== Urm1 Ubiquitin-related modifier 1 in Rattus norvegicus [B6ID11] ==

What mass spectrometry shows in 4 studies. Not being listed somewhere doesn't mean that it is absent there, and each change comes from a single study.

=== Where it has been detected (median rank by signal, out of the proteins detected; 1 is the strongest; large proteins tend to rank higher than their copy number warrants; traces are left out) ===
RCS cells; rank 2000 of 3400 (1 study)
oligodendrocyte precursor cells; rank 2400 of 3400 (1 study)
hippocampus; rank 4800 of 8900 (2 studies, 3600 to 6000)